== Triokinase/FMN cyclase (TKFC) in Homo sapiens (entries 1 to 225 of 901) ==

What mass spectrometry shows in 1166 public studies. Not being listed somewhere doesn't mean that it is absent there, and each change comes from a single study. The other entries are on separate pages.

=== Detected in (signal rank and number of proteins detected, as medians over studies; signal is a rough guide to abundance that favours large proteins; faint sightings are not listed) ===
small intestine epithelium: rank 14 of 890 (1 study)
jejunal mucosa: rank 42 of 6400 (1 study)
jejunal enterocytes: rank 46 of 6200 (1 study)
kidney tubulointerstitium: rank 76 of 6800 (1 study)
C3A cells: rank 61 of 3400 (1 study)
hepatocytes: rank 63 of 3500 (7 studies, 35 to 240)
HepAD38 cells: rank 79 of 4400 (1 study)
primary hepatocytes: rank 110 of 4900 (3 studies, 89 to 160)
liver: rank 120 of 4700 (21 studies, middle half 73 to 190)
kidney tubules: rank 140 of 5000 (1 study)
143B cells: rank 130 of 4500 (1 study)
terminal ileum: rank 80 of 1500 (1 study)
duodenum: rank 76 of 1300 (2 studies, 62 to 91)
kidney cortex: rank 140 of 4600 (2 studies, 110 to 180)
mammary xenograft tumor (Homo sapiens with Mus musculus): rank 190 of 8100 (1 study)
ileal surface epithelium: rank 76 of 1100 (1 study)
hepatocyte spheroids: rank 140 of 3200 (3 studies, 110 to 260)
VL-17A cells: rank 200 of 6100 (1 study)
ileum: rank 160 of 3500 (1 study)
EBC-1 cells: rank 270 of 7100 (1 study)
air-liquid interface bronchial epithelial cultures (Homo sapiens with Rhinovirus C): rank 150 of 1900 (1 study)
tubulointerstitium: rank 130 of 1300 (1 study)
kidney: rank 200 of 2700 (10 studies, middle half 140 to 360)
intestinal organoid monolayers (Homo sapiens with microbial community): rank 310 of 6300 (1 study)
COR-L24 cells: rank 430 of 8500 (1 study)
liver spheroids: rank 290 of 3700 (2 studies, 240 to 350)
TT cells: rank 480 of 8100 (1 study)
HepG2 cells: rank 430 of 5800 (21 studies, middle half 220 to 660)
NCI-H929 cells: rank 540 of 8500 (1 study)
bile: rank 270 of 2000 (2 studies, 210 to 340)
MCF7-TR cells: rank 410 of 3100 (1 study)
KMS-34 cells: rank 530 of 4700 (1 study)
MCF7 and T47D cells: rank 680 of 7400 (1 study)
JJN-3 cells: rank 720 of 8400 (1 study)
tumor: rank 630 of 6200 (1 study)
K029A cells: rank 660 of 6300 (1 study)
pancreatic neuroendocrine neoplasm: rank 710 of 7000 (1 study)
T47D cells: rank 560 of 4300 (8 studies, middle half 430 to 680)
testis: rank 540 of 3900 (2 studies, 520 to 570)
retinal pigment epithelium: rank 740 of 7100 (1 study)
red blood cells: rank 250 of 800 (4 studies, 230 to 330)
intestinal epithelial cell monolayers: rank 660 of 5500 (1 study)
LNCaP AI cells: rank 750 of 6700 (1 study)
OPM-2 cells: rank 830 of 8100 (1 study)
LNCaP cells: rank 650 of 5000 (8 studies, middle half 580 to 720)
chronic lymphocytic leukemia cells: rank 570 of 3800 (3 studies, 380 to 1200)
BT-474 cells: rank 720 of 5800 (4 studies, 350 to 1300)
SW1463 cells: rank 880 of 8600 (1 study)
patient-derived tumoroids: rank 780 of 6600 (1 study)
jejunal enteroids: rank 780 of 6700 (1 study)
intervertebral disc: rank 360 of 1400 (1 study)
CD34+ hematopoietic stem/progenitor cells: rank 810 of 7000 (1 study)
LS1034 cells: rank 870 of 7900 (1 study)
mammary epithelial and breast cancer cell lines: rank 650 of 4300 (1 study)
nasal mucosa: rank 620 of 4000 (1 study)
HepaRG cells: rank 470 of 2200 (3 studies, 230 to 700)
LS180 cells: rank 1000 of 11000 (1 study)
enteroids: rank 800 of 6300 (1 study)
bone marrow plasma cells: rank 720 of 4900 (2 studies, 590 to 850)
prostate cancer organoids: rank 860 of 7100 (1 study)
liver metastasis: rank 870 of 7000 (1 study)
articular chondrocytes: rank 890 of 7200 (1 study)
A549-hACE2 cells: rank 860 of 6700 (1 study)
Panc 10.05 cells: rank 780 of 5500 (1 study)
renal proximal tubular epithelial cells (Homo sapiens with BK polyomavirus): rank 950 of 7500 (1 study)
renal proximal tubular epithelial cells: rank 960 of 7500 (1 study)
A549-hACE2 cells (Homo sapiens with Severe acute respiratory syndrome coronavirus 2): rank 910 of 6700 (1 study)
metastatic pancreatic ductal adenocarcinoma tumor: rank 940 of 7000 (1 study)
AsPC-1 cells: rank 710 of 4000 (3 studies, 670 to 1000)
RT-112 cells: rank 570 of 2600 (1 study)
outer annulus fibrosus: rank 440 of 1500 (1 study)
AMO-1 cells: rank 730 of 3900 (2 studies, 720 to 740)
intestine: rank 570 of 2400 (2 studies, 240 to 890)
glomeruli: rank 510 of 1900 (3 studies, 280 to 730)
HFF-1 cells (Homo sapiens with Monkeypox virus): rank 650 of 3000 (1 study)
MM.1S cells: rank 890 of 5600 (8 studies, middle half 690 to 1100)
blood neutrophils: rank 740 of 3800 (9 studies, middle half 670 to 990)
peripheral blood mononuclear cells: rank 920 of 5900 (5 studies, 800 to 1700)
RC-K8 cells: rank 1100 of 7800 (1 study)
prostate tumor xenograft: rank 460 of 1500 (1 study)
naive T cells: rank 880 of 5400 (1 study)
SW620 cells: rank 860 of 5000 (6 studies, 680 to 1300)
platelets: rank 700 of 3300 (6 studies, 370 to 930)
peripheral blood leukocytes: rank 780 of 4100 (1 study)
RPMI-8226 cells: rank 850 of 4900 (3 studies, 490 to 1900)
nasal epithelium ALI culture: rank 810 of 4300 (1 study)
reticulocytes: rank 420 of 1200 (1 study)
lentoid bodies: rank 1200 of 8700 (1 study)
embryoid bodies: rank 1100 of 7200 (1 study)
pancreatic islets: rank 850 of 4700 (3 studies, 720 to 1100)
memory T cells: rank 930 of 5500 (1 study)
pancreas: rank 840 of 4500 (5 studies, 550 to 1400)
colon cancer cells: rank 990 of 6100 (1 study)
cervical squamous cell carcinoma cells: rank 1000 of 6300 (1 study)
KM12C cells: rank 1000 of 6800 (1 study)
bronchoalveolar lavage fluid: rank 720 of 3200 (2 studies, 570 to 880)
skin tumor: rank 1000 of 6500 (1 study)
Ewing sarcoma xenograft tumors (Homo sapiens with Mus musculus): rank 960 of 5600 (1 study)
LM3 cells: rank 950 of 5300 (1 study)
ovarian carcinoma: rank 870 of 4400 (1 study)
nasal epithelium ALI culture (Homo sapiens with Severe acute respiratory syndrome coronavirus 2): rank 860 of 4300 (1 study)
colorectal cancer organoids: rank 900 of 4600 (4 studies, 620 to 1200)
sperm: rank 680 of 2600 (9 studies, middle half 380 to 800)
prostate cancer cells: rank 1300 of 9600 (1 study)
semen: rank 380 of 780 (1 study)
tear fluid: rank 700 of 2700 (6 studies, 320 to 910)
neutrophils: rank 750 of 3100 (4 studies, 680 to 1300)
SW1710 cells: rank 690 of 2500 (1 study)
SNU-C5 cells (Homo sapiens with Escherichia coli): rank 1300 of 9100 (1 study)
Kasumi-1 cells: rank 920 of 4500 (3 studies, 810 to 1700)
pancreatic tumor epithelium: rank 780 of 3200 (1 study)
ovarian tumor: rank 1200 of 7300 (3 studies, 790 to 1800)
OCI-Ly1 cells: rank 1200 of 7900 (1 study)
cartilage chondrocytes: rank 770 of 3100 (1 study)
ovarian clear cell carcinoma cells: rank 1100 of 6100 (1 study)
thyroid gland: rank 890 of 4000 (3 studies, 410 to 1300)
NCI-H292 cells: rank 640 of 2000 (1 study)
blood: rank 440 of 950 (3 studies, 360 to 540)
urothelial cells: rank 1200 of 7500 (1 study)
mobilized peripheral blood CD34+ cells: rank 1300 of 8300 (1 study)
AML blasts: rank 1100 of 5800 (2 studies, 960 to 1200)
small airway: rank 740 of 2600 (1 study)
A673 cells: rank 1100 of 5900 (2 studies, 1100 to 1200)
breast tumor: rank 880 of 3700 (6 studies, 680 to 2400)
ABC-1 cells: rank 840 of 3300 (1 study)
HCC1937 cells: rank 930 of 4100 (1 study)
Ewing sarcoma cells: rank 1300 of 7300 (1 study)
adrenal gland: rank 1200 of 6300 (3 studies, 890 to 1200)
imBMEP-A cells: rank 870 of 3500 (1 study)
NUGC cells: rank 700 of 2200 (1 study)
hESC-derived organoids: rank 1300 of 7200 (1 study)
MDA-MB-231-LM2 cells: rank 1100 of 5600 (1 study)
MDA-MB-415 cells: rank 960 of 4000 (1 study)
SNU-C5 cells: rank 1300 of 8000 (1 study)
medulloblastoma: rank 1300 of 7700 (2 studies, 1200 to 1500)
pancreatic cancer cell lines: rank 900 of 3500 (1 study)
breast: rank 990 of 4200 (4 studies, 930 to 1200)
MKL-1 cells (Homo sapiens with Merkel cell polyomavirus): rank 950 of 3900 (1 study)
EGI-1 cells: rank 1200 of 5800 (1 study)
ML-2 cells: rank 1200 of 5800 (1 study)
urothelial cells (Homo sapiens with BK polyomavirus): rank 1300 of 7500 (1 study)
NCI-H1568 cells: rank 1300 of 7200 (1 study)
skin-derived mast cells: rank 980 of 4100 (1 study)
iPSC-derived midbrain progenitor cells: rank 1300 of 6700 (1 study)
glomerulus: rank 660 of 1800 (5 studies, 410 to 1200)
synovial membrane: rank 1300 of 7000 (1 study)
MCF-7 cells: rank 1000 of 4200 (33 studies, middle half 840 to 1500)
SW480 and SW620 cells: rank 950 of 3700 (1 study)
22Rv1 cells: rank 1100 of 5100 (8 studies, middle half 810 to 1400)
LS174T cells: rank 1100 of 4700 (2 studies, 940 to 1200)
esophagus: rank 1100 of 4600 (4 studies, 950 to 2400)
honeycomb cyst airway: rank 950 of 3500 (1 study)
gingival crevicular fluid (Homo sapiens with microbial community): rank 790 of 2500 (1 study)
CD4+CCR6+ T cells: rank 1100 of 5000 (1 study)
bone marrow: rank 1000 of 3800 (2 studies, 860 to 1200)
LP-1 cells: rank 1500 of 8100 (1 study)
leukemic stem/progenitor cells: rank 1400 of 7800 (1 study)
iPSC-derived retinal pigment epithelium: rank 1400 of 7600 (1 study)
adipose tissue mast cells: rank 900 of 3000 (1 study)
medulloblastoma tumor: rank 1500 of 8300 (1 study)
TEX cells: rank 1400 of 6800 (1 study)
D283 Med cells: rank 1600 of 9600 (1 study)
MV4-11 cells: rank 1400 of 6700 (5 studies, 1200 to 1700)
germinal vesicle oocytes: rank 1300 of 6000 (1 study)
OE33 cells: rank 1200 of 4600 (2 studies, 820 to 1500)
HCT116 cells: rank 1200 of 5300 (33 studies, middle half 1100 to 1600)
intervertebral disc (Homo sapiens with Mycobacterium tuberculosis): rank 640 of 1400 (1 study)
iPSC-derived cortical neurons: rank 1300 of 5500 (2 studies, 930 to 1600)
blood platelets: rank 750 of 1900 (3 studies, 590 to 1200)
A549 cells (Homo sapiens with Influenza B virus): rank 1300 of 5300 (1 study)
urine: rank 770 of 2000 (5 studies, 660 to 900)
naive B cells: rank 990 of 3300 (2 studies, 750 to 1200)
differentiated neural progenitor cells: rank 1300 of 5900 (1 study)
H292 cells: rank 700 of 1700 (1 study)
UPMM2 cells: rank 940 of 3000 (1 study)
skin mast cells: rank 930 of 2900 (1 study)
medulla oblongata: rank 940 of 2900 (1 study)
peripheral blood leukemia cells: rank 1300 of 5600 (3 studies, 1200 to 1800)
monocytes (Homo sapiens with Zika virus): rank 930 of 2800 (1 study)
THP-1 macrophages (Homo sapiens with Vaccinia virus): rank 1500 of 7200 (1 study)
bone marrow reticulocytes: rank 730 of 1700 (1 study)
giant cell tumor of bone cells: rank 1500 of 7000 (1 study)
adipocytes: rank 1100 of 3700 (2 studies, 990 to 1200)
SaOS-2 cells: rank 1500 of 7000 (1 study)
RS4;11 cells: rank 1300 of 5800 (1 study)
thrombus: rank 740 of 1800 (2 studies, 460 to 1000)
QH cells: rank 1100 of 3500 (1 study)
HPAC cells: rank 1100 of 4100 (2 studies, 1000 to 1200)
SCaBER cells: rank 1300 of 5400 (1 study)
anterior lens capsule: rank 1300 of 5500 (1 study)
tonsil: rank 1300 of 5000 (1 study)
monocytes: rank 960 of 2900 (4 studies, 940 to 980)
PeTa cells: rank 1100 of 3700 (1 study)
HT-29 cells: rank 1600 of 7500 (5 studies, 1400 to 1900)
SD-1 cells: rank 1400 of 5700 (1 study)
colon organoids: rank 1000 of 3300 (3 studies, 840 to 2100)
LOUCY cells: rank 1100 of 3600 (1 study)
lung tumor: rank 1300 of 4700 (5 studies, 600 to 1500)
ocular surface: rank 730 of 1600 (1 study)
conventional CD4+ T cells: rank 1000 of 3000 (1 study)
Caco-2 cells (Homo sapiens with Severe acute respiratory syndrome coronavirus 2): rank 1300 of 5100 (4 studies, 800 to 2200)
PSN1 cells: rank 1700 of 8900 (1 study)
pancreatic tumor: rank 1300 of 5100 (4 studies, 950 to 1400)
MDA-MB-468 cells: rank 1300 of 4800 (4 studies, 710 to 1900)
synovial fibroblasts: rank 1400 of 6000 (1 study)
exocrine pancreas: rank 1400 of 5800 (2 studies, 740 to 2100)
HEK293A cells: rank 1200 of 4400 (1 study)
GP2d cells: rank 1500 of 6200 (1 study)
retina: rank 1200 of 4100 (2 studies, 1000 to 1400)
A549 cells (Homo sapiens with Influenza A virus): rank 1600 of 7100 (4 studies, 1300 to 3600)
Calu-3 cells (Homo sapiens with Severe acute respiratory syndrome coronavirus 2): rank 1600 of 7400 (4 studies, 1000 to 1900)
pancreatic duct-like organoids: rank 1200 of 4200 (1 study)
prefrontal cortex: rank 760 of 1600 (1 study)
Ramos cells: rank 1400 of 5500 (4 studies, 1000 to 1700)
lens: rank 590 of 980 (1 study)
HPAF-II cells: rank 1200 of 3800 (2 studies, 1000 to 1300)
tear fluid and conjunctival cells: rank 630 of 1100 (1 study)
femoral artery: rank 1100 of 3600 (1 study)
epithelial cells: rank 1000 of 2900 (1 study)
cultured cancer cells: rank 1700 of 8300 (1 study)
regulatory T cells: rank 1100 of 3100 (1 study)
colon: rank 1300 of 4400 (7 studies, 610 to 1800)
NB1 cells: rank 1800 of 8300 (2 studies, 1400 to 2100)
CD3+ T cells: rank 1100 of 3100 (1 study)
epidermis: rank 960 of 2400 (2 studies, 840 to 1100)